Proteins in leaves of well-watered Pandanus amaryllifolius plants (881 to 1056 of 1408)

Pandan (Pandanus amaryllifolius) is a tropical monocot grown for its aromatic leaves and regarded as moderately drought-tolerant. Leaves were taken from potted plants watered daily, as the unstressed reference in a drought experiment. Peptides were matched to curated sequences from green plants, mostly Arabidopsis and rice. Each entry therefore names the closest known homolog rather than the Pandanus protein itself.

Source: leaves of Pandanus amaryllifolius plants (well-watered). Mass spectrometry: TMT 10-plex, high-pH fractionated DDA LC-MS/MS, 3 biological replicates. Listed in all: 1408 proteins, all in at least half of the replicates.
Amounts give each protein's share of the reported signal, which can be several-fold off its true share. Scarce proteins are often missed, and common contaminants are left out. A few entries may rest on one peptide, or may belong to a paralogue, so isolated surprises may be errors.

| rank | id | name | matched species | abundance (%) |
| --- | --- | --- | --- | --- |
| 881 | HCF101 | Fe-S cluster assembly factor HCF101, chloroplastic | Arabidopsis thaliana | 0.024 |
| 882 | Os07g0201100 | Coatomer subunit gamma-2 | Oryza sativa | 0.024 |
| 883 | Os06g0508700 | Probable methionine--tRNA ligase | Oryza sativa | 0.024 |
| 884 | PAE8 | Pectin acetylesterase 8 | Arabidopsis thaliana | 0.024 |
| 885 | PFK5 | ATP-dependent 6-phosphofructokinase 5, chloroplastic | Arabidopsis thaliana | 0.024 |
| 886 | PGIC2-A | Glucose-6-phosphate isomerase, cytosolic 2A | Clarkia lewisii | 0.024 |
| 887 | ZDS1 | Zeta-carotene desaturase, chloroplastic/chromoplastic | Narcissus pseudonarcissus | 0.024 |
| 888 | GSTU20 | Glutathione S-transferase U20 | Arabidopsis thaliana | 0.024 |
| 889 | MORF9 | Multiple organellar RNA editing factor 9, chloroplastic | Arabidopsis thaliana | 0.024 |
| 890 | AIP1 | DEAD-box ATP-dependent RNA helicase 56 | Oryza sativa | 0.024 |
| 891 | RPS19C | Small ribosomal subunit protein eS19x | Arabidopsis thaliana | 0.024 |
| 892 | P93395 | Proteasome subunit beta type-6 | Nicotiana tabacum | 0.024 |
| 893 | Os04g0656100 | Plasma membrane ATPase | Oryza sativa | 0.023 |
| 894 | RAC4 | Rac-like GTP-binding protein 4 | Oryza sativa | 0.023 |
| 895 | IMPA2 | Importin subunit alpha-2 | Arabidopsis thaliana | 0.023 |
| 896 | SIR | Sulfite reductase [ferredoxin], chloroplastic | Glycine max | 0.023 |
| 897 | ARF3 | ADP-ribosylation factor 3 | Arabidopsis thaliana | 0.023 |
| 898 | TPI | Triosephosphate isomerase, chloroplastic | Fragaria ananassa | 0.023 |
| 899 | At3g13930 | Dihydrolipoyllysine-residue acetyltransferase component 2 of pyruvate dehydrogenase complex, mitochondrial | Arabidopsis thaliana | 0.023 |
| 900 | HSP90-7 | Endoplasmin homolog | Arabidopsis thaliana | 0.023 |
| 901 | P40880 | Carbonic anhydrase, chloroplastic | Hordeum vulgare | 0.023 |
| 902 | COX2 | Cytochrome c oxidase subunit 2 | Zea mays | 0.023 |
| 903 | ACS | Acetyl-coenzyme A synthetase, chloroplastic/glyoxysomal | Arabidopsis thaliana | 0.023 |
| 904 | PMA3 | Plasma membrane ATPase 3 | Nicotiana plumbaginifolia | 0.023 |
| 905 | GAPC | Glyceraldehyde-3-phosphate dehydrogenase, cytosolic | Petunia hybrida | 0.023 |
| 906 | PRXIIC | Peroxiredoxin-2C | Oryza sativa | 0.023 |
| 907 | MAM2 | Methylthioalkylmalate synthase 2, chloroplastic | Arabidopsis thaliana | 0.023 |
| 908 | RPL3 | Large ribosomal subunit protein uL3c | Spinacia oleracea | 0.023 |
| 909 | LCA1 | Calcium-transporting ATPase, endoplasmic reticulum-type | Solanum lycopersicum | 0.023 |
| 910 | NET1A | Protein NETWORKED 1A | Arabidopsis thaliana | 0.023 |
| 911 | RIC1 | Ras-related protein RIC1 | Oryza sativa | 0.023 |
| 912 | P29521 | Elongation factor 1-alpha | Daucus carota | 0.023 |
| 913 | ACBP4 | Acyl-CoA-binding domain-containing protein 4 | Arabidopsis thaliana | 0.023 |
| 914 | NTH2 | Endonuclease III homolog 2, chloroplastic | Arabidopsis thaliana | 0.023 |
| 915 | KAB1 | Probable voltage-gated potassium channel subunit beta | Arabidopsis thaliana | 0.023 |
| 916 | CBSX3 | CBS domain-containing protein CBSX3, mitochondrial | Arabidopsis thaliana | 0.023 |
| 917 | P42055 | Mitochondrial outer membrane protein porin of 34 kDa | Solanum tuberosum | 0.023 |
| 918 | VDE1 | Violaxanthin de-epoxidase, chloroplastic | Nicotiana tabacum | 0.023 |
| 919 | PRXIIF | Peroxiredoxin-2F, mitochondrial | Oryza sativa | 0.023 |
| 920 | SIR | Sulfite reductase [ferredoxin], chloroplastic | Pisum sativum | 0.023 |
| 921 | CIN6 | Beta-fructofuranosidase, insoluble isoenzyme 6 | Oryza sativa | 0.023 |
| 922 | P09469 | V-type proton ATPase catalytic subunit A | Daucus carota | 0.023 |
| 923 | PBE2 | Proteasome subunit beta type-5-B | Arabidopsis thaliana | 0.022 |
| 924 | METE | 5-methyltetrahydropteroyltriglutamate--homocysteine methyltransferase | Catharanthus roseus | 0.022 |
| 925 | GSTF8 | Glutathione S-transferase F8, chloroplastic | Arabidopsis thaliana | 0.022 |
| 926 | Os01g0580200 | Beta-galactosidase 2 | Oryza sativa | 0.022 |
| 927 | rbcL | Ribulose bisphosphate carboxylase large chain | Deppea grandiflora | 0.022 |
| 928 | UGT73C5 | UDP-glycosyltransferase 73C5 | Arabidopsis thaliana | 0.022 |
| 929 | CBBY | CBBY-like protein | Arabidopsis thaliana | 0.022 |
| 930 | At1g14650 | Probable splicing factor 3A subunit 1 | Arabidopsis thaliana | 0.022 |
| 931 | P43644 | DnaJ protein homolog ANJ1 | Atriplex nummularia | 0.022 |
| 932 | rbcL | Ribulose bisphosphate carboxylase large chain | Akania bidwillii | 0.022 |
| 933 | DXR | 1-deoxy-D-xylulose 5-phosphate reductoisomerase, chloroplastic | Mentha piperita | 0.022 |
| 934 | At4g36750 | Probable NAD(P)H dehydrogenase (quinone) FQR1-like 2 | Arabidopsis thaliana | 0.022 |
| 935 | At1g32060 | Phosphoribulokinase, chloroplastic | Arabidopsis thaliana | 0.022 |
| 936 | CPK15 | Calcium-dependent protein kinase 15 | Oryza sativa | 0.022 |
| 937 | CYP71 | Peptidyl-prolyl cis-trans isomerase CYP71 | Arabidopsis thaliana | 0.022 |
| 938 | At3g49470 | Nascent polypeptide-associated complex subunit alpha-like protein 2 | Arabidopsis thaliana | 0.022 |
| 939 | CYP720B1 | Abietadienol/abietadienal oxidase | Pinus taeda | 0.022 |
| 940 | BAS1 | 2-Cys peroxiredoxin BAS1, chloroplastic | Arabidopsis thaliana | 0.022 |
| 941 | P42056 | Mitochondrial outer membrane protein porin of 36 kDa | Solanum tuberosum | 0.021 |
| 942 | HXK7 | Hexokinase-7 | Oryza sativa | 0.021 |
| 943 | AOS1 | Allene oxide synthase 1, chloroplastic | Solanum lycopersicum | 0.021 |
| 944 | DRP3A | Dynamin-related protein 3A | Arabidopsis thaliana | 0.021 |
| 945 | rpl33 | Large ribosomal subunit protein bL33c | Populus trichocarpa | 0.021 |
| 946 | P25470 | Histone H2A.1 | Pisum sativum | 0.021 |
| 947 | RPL34 | Large ribosomal subunit protein eL34 | Nicotiana tabacum | 0.021 |
| 948 | rbcL | Ribulose bisphosphate carboxylase large chain | Spigelia marilandica | 0.021 |
| 949 | NIT4B | Bifunctional nitrilase/nitrile hydratase NIT4B | Lupinus angustifolius | 0.021 |
| 950 | PYRD | Dihydroorotate dehydrogenase (quinone), mitochondrial | Oryza sativa | 0.021 |
| 951 | XPO1 | Protein EXPORTIN 1A | Arabidopsis thaliana | 0.021 |
| 952 | rbcL | Ribulose bisphosphate carboxylase large chain | Plumbago auriculata | 0.021 |
| 953 | rbcL | Ribulose bisphosphate carboxylase large chain | Averrhoa carambola | 0.021 |
| 954 | TIF3I1 | Eukaryotic translation initiation factor 3 subunit I | Arabidopsis thaliana | 0.021 |
| 955 | PPC16 | Phosphoenolpyruvate carboxylase, housekeeping isozyme | Glycine max | 0.021 |
| 956 | XCT | Protein XAP5 CIRCADIAN TIMEKEEPER | Arabidopsis thaliana | 0.021 |
| 957 | tufA | Elongation factor Tu, chloroplastic | Chlorokybus atmophyticus | 0.021 |
| 958 | CAT2 | Catalase isozyme 2 | Ricinus communis | 0.021 |
| 959 | CFIS2 | Pre-mRNA cleavage factor Im 25 kDa subunit 2 | Arabidopsis thaliana | 0.021 |
| 960 | TS1 | Threonine synthase 1, chloroplastic | Arabidopsis thaliana | 0.021 |
| 961 | PIP1-3 | Aquaporin PIP1-3/PIP1-4 | Zea mays | 0.021 |
| 962 | AKR1 | Probable aldo-keto reductase 1 | Glycine max | 0.021 |
| 963 | GDH | Glutamate dehydrogenase | Vitis vinifera | 0.02 |
| 964 | At5g11770 | NADH dehydrogenase [ubiquinone] iron-sulfur protein 7, mitochondrial | Arabidopsis thaliana | 0.02 |
| 965 | RFNR2 | Ferredoxin--NADP reductase, root isozyme 2, chloroplastic | Arabidopsis thaliana | 0.02 |
| 966 | P19595 | UTP--glucose-1-phosphate uridylyltransferase | Solanum tuberosum | 0.02 |
| 967 | P49118 | Luminal-binding protein | Solanum lycopersicum | 0.02 |
| 968 | RCA | Ribulose bisphosphate carboxylase/oxygenase activase, chloroplastic | Arachis hypogaea | 0.02 |
| 969 | BCAT3 | Branched-chain-amino-acid aminotransferase 3, chloroplastic | Arabidopsis thaliana | 0.02 |
| 970 | A4GFB7 | Profilin-2 | Olea europaea | 0.02 |
| 971 | RPL23A | Large ribosomal subunit protein uL23 | Fritillaria agrestis | 0.02 |
| 972 | Os03g0827700 | DEAD-box ATP-dependent RNA helicase 3, chloroplastic | Oryza sativa | 0.02 |
| 973 | PGI1 | Glucose-6-phosphate isomerase 1, chloroplastic | Arabidopsis thaliana | 0.02 |
| 974 | STY13 | Serine/threonine-protein kinase STY13 | Arabidopsis thaliana | 0.02 |
| 975 | CAB2 | Chlorophyll a-b binding protein 2, chloroplastic | Hordeum vulgare | 0.02 |
| 976 | P40691 | Auxin-induced protein PCNT115 | Nicotiana tabacum | 0.02 |
| 977 | MPH1 | Protein MAINTENANCE OF PSII UNDER HIGH LIGHT 1 | Arabidopsis thaliana | 0.02 |
| 978 | RPS11A | Small ribosomal subunit protein uS17z | Arabidopsis thaliana | 0.02 |
| 979 | NAD-ME2 | NAD-dependent malic enzyme 2, mitochondrial | Arabidopsis thaliana | 0.02 |
| 980 | ADF11 | Actin-depolymerizing factor 11 | Oryza sativa | 0.02 |
| 981 | HSC80 | Heat shock cognate protein 80 | Solanum lycopersicum | 0.02 |
| 982 | SUS4 | Sucrose synthase 4 | Oryza sativa | 0.02 |
| 983 | RPL35B | Large ribosomal subunit protein uL29y | Arabidopsis thaliana | 0.02 |
| 984 | P48980 | Beta-galactosidase | Solanum lycopersicum | 0.02 |
| 985 | CYP20-1 | Peptidyl-prolyl cis-trans isomerase CYP20-1 | Arabidopsis thaliana | 0.02 |
| 986 | IVR1 | Beta-fructofuranosidase 1 | Zea mays | 0.02 |
| 987 | APX3 | L-ascorbate peroxidase 3 | Arabidopsis thaliana | 0.02 |
| 988 | PGH1 | Enolase | Solanum lycopersicum | 0.019 |
| 989 | IPMS2 | 2-isopropylmalate synthase 2, chloroplastic | Arabidopsis thaliana | 0.019 |
| 990 | RPS15 | Small ribosomal subunit protein uS19 | Elaeis oleifera | 0.019 |
| 991 | TWN2 | Valine--tRNA ligase, mitochondrial 1 | Arabidopsis thaliana | 0.019 |
| 992 | PMA1 | Plasma membrane ATPase 1 | Nicotiana plumbaginifolia | 0.019 |
| 993 | RGGA | RGG repeats nuclear RNA binding protein A | Arabidopsis thaliana | 0.019 |
| 994 | SBE2.2 | 1,4-alpha-glucan-branching enzyme 2-2, chloroplastic/amyloplastic | Arabidopsis thaliana | 0.019 |
| 995 | BMY1 | Beta-amylase Tri a 17 | Triticum aestivum | 0.019 |
| 996 | rps11 | Small ribosomal subunit protein uS11c | Populus trichocarpa | 0.019 |
| 997 | P00074 | Cytochrome c | Ginkgo biloba | 0.019 |
| 998 | GLN2 | Glutamine synthetase, chloroplastic | Zea mays | 0.019 |
| 999 | MRSA2 | Peptide methionine sulfoxide reductase A2 | Arabidopsis thaliana | 0.019 |
| 1000 | ZSD1 | Zerumbone synthase | Zingiber zerumbet | 0.019 |
| 1001 | CBP20 | Nuclear cap-binding protein subunit 2 | Arabidopsis thaliana | 0.019 |
| 1002 | LACS6 | Long chain acyl-CoA synthetase 6, peroxisomal | Arabidopsis thaliana | 0.019 |
| 1003 | TCTP | Translationally-controlled tumor protein homolog | Hevea brasiliensis | 0.019 |
| 1004 | ATPB | ATP synthase subunit beta, mitochondrial | Hevea brasiliensis | 0.019 |
| 1005 | atpF | ATP synthase subunit b, chloroplastic | Dioscorea elephantipes | 0.019 |
| 1006 | ALDH2B4 | Aldehyde dehydrogenase family 2 member B4, mitochondrial | Arabidopsis thaliana | 0.019 |
| 1007 | PGAAIR | Ketol-acid reductoisomerase, chloroplastic | Pisum sativum | 0.019 |
| 1008 | STA1 | Protein STABILIZED1 | Arabidopsis thaliana | 0.019 |
| 1009 | FTSZ1 | Cell division protein FtsZ homolog 1, chloroplastic | Arabidopsis thaliana | 0.019 |
| 1010 | O49074 | Ribulose bisphosphate carboxylase/oxygenase activase, chloroplastic | Solanum pennellii | 0.019 |
| 1011 | petC | Cytochrome b6-f complex iron-sulfur subunit, chloroplastic | Fritillaria agrestis | 0.019 |
| 1012 | P29530 | P24 oleosin isoform A | Glycine max | 0.019 |
| 1013 | Q9ZP21 | Thioredoxin M-type, chloroplastic | Triticum aestivum | 0.019 |
| 1014 | ACX1.2 | Putative peroxisomal acyl-coenzyme A oxidase 1.2 | Arabidopsis thaliana | 0.019 |
| 1015 | GATB | Glutamyl-tRNA(Gln) amidotransferase subunit B, chloroplastic/mitochondrial | Physcomitrium patens | 0.019 |
| 1016 | EIFSV1 | Eukaryotic translation initiation factor 5A | Senecio vernalis | 0.018 |
| 1017 | ARP2 | Large ribosomal subunit protein uL3y | Arabidopsis thaliana | 0.018 |
| 1018 | VTI13 | Vesicle transport v-SNARE 13 | Arabidopsis thaliana | 0.018 |
| 1019 | PRPS9 | Small ribosomal subunit protein uS9c | Spinacia oleracea | 0.018 |
| 1020 | Os09g0277800 | Enoyl-[acyl-carrier-protein] reductase [NADH] 2, chloroplastic | Oryza sativa | 0.018 |
| 1021 | RPS16 | Small ribosomal subunit protein uS9 | Fritillaria agrestis | 0.018 |
| 1022 | MS3 | 5-methyltetrahydropteroyltriglutamate--homocysteine methyltransferase 3, chloroplastic | Arabidopsis thaliana | 0.018 |
| 1023 | OsI_30141 | Probable 6-phosphogluconolactonase 3, chloroplastic | Oryza sativa | 0.018 |
| 1024 | Q9SEC2 | Peptide methionine sulfoxide reductase | Lactuca sativa | 0.018 |
| 1025 | CCS | Copper chaperone for superoxide dismutase, chloroplastic | Oryza sativa | 0.018 |
| 1026 | At3g26720 | Alpha-mannosidase At3g26720 | Arabidopsis thaliana | 0.018 |
| 1027 | LapN | Neutral leucine aminopeptidase, chloroplastic | Solanum lycopersicum | 0.018 |
| 1028 | VCS | Enhancer of mRNA-decapping protein 4 | Arabidopsis thaliana | 0.018 |
| 1029 | TUFB | Elongation factor TuB, chloroplastic | Nicotiana sylvestris | 0.018 |
| 1030 | RPS7A | Small ribosomal subunit protein eS7z | Arabidopsis thaliana | 0.018 |
| 1031 | FKFBP | 6-phosphofructo-2-kinase/fructose-2,6-bisphosphatase | Arabidopsis thaliana | 0.018 |
| 1032 | MSD1 | Superoxide dismutase [Mn] 1, mitochondrial | Arabidopsis thaliana | 0.018 |
| 1033 | ATPB | ATP synthase subunit beta, mitochondrial | Zea mays | 0.018 |
| 1034 | APC3 | Calcium-dependent mitochondrial ATP-magnesium/phosphate carrier protein 3 | Arabidopsis thaliana | 0.018 |
| 1035 | rpoC2 | DNA-directed RNA polymerase subunit beta'' | Helianthus annuus | 0.018 |
| 1036 | rpl22 | Large ribosomal subunit protein uL22c | Platanus occidentalis | 0.018 |
| 1037 | FBA6 | Fructose-bisphosphate aldolase 6, cytosolic | Arabidopsis thaliana | 0.018 |
| 1038 | At4g40100 | Putative GEM-like protein 3 | Arabidopsis thaliana | 0.018 |
| 1039 | Os08g0562700 | Puromycin-sensitive aminopeptidase | Oryza sativa | 0.018 |
| 1040 | RPT3 | 26S proteasome regulatory subunit 6B homolog | Arabidopsis thaliana | 0.018 |
| 1041 | IBI1 | Aspartate--tRNA ligase 2, cytoplasmic | Arabidopsis thaliana | 0.018 |
| 1042 | HEMB1 | Delta-aminolevulinic acid dehydratase 1, chloroplastic | Arabidopsis thaliana | 0.018 |
| 1043 | atpB | ATP synthase subunit beta, chloroplastic | Dicksonia antarctica | 0.018 |
| 1044 | PIP2-1 | Aquaporin PIP2-1 | Arabidopsis thaliana | 0.018 |
| 1045 | PHOS32 | Universal stress protein PHOS32 | Arabidopsis thaliana | 0.018 |
| 1046 | PAP6 | Plastid-lipid-associated protein 6, chloroplastic | Arabidopsis thaliana | 0.018 |
| 1047 | DRG3 | Developmentally-regulated G-protein 3 | Arabidopsis thaliana | 0.018 |
| 1048 | ASP1 | Aspartate aminotransferase, mitochondrial | Arabidopsis thaliana | 0.018 |
| 1049 | CICDH | Cytosolic isocitrate dehydrogenase [NADP] | Arabidopsis thaliana | 0.018 |
| 1050 | EBM | Mannosylglycoprotein endo-beta-mannosidase | Lilium longiflorum | 0.017 |
| 1051 | MOD1 | Enoyl-[acyl-carrier-protein] reductase [NADH], chloroplastic | Arabidopsis thaliana | 0.017 |
| 1052 | RPS7 | Small ribosomal subunit protein eS7 | Avicennia marina | 0.017 |
| 1053 | TPS9 | Probable alpha,alpha-trehalose-phosphate synthase [UDP-forming] 9 | Arabidopsis thaliana | 0.017 |
| 1054 | rps15 | Small ribosomal subunit protein uS15c | Guizotia abyssinica | 0.017 |
| 1055 | GB1 | Small ribosomal subunit protein RACK1 | Medicago sativa | 0.017 |
| 1056 | PETE | Plastocyanin | Cucurbita pepo | 0.017 |